== Tc00.1047053510187.250 Dynein light chain in Trypanosoma cruzi ==

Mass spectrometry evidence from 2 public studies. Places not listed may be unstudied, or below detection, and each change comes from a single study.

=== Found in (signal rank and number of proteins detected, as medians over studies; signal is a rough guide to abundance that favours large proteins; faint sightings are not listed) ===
epimastigotes | #1700 of 7500 (1 study)
trypomastigotes | #1400 of 3400 (1 study)
amastigotes | #2600 of 4700 (1 study)

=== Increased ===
Trypanosoma cruzi Sylvio X10 metacyclic trypomastigotes purified from culture vs Trypanosoma cruzi Sylvio X10 epimastigotes from axenic culture; metacyclic trypomastigotes vs epimastigotes: 2.5× (n=4)
Trypanosoma cruzi Sylvio X10 cell culture-derived trypomastigotes from infected H9-C2 cardiomyocyte cultures vs Trypanosoma cruzi Sylvio X10 epimastigotes from axenic culture; cell-derived trypomastigotes vs epimastigotes: 1.8× (n=4)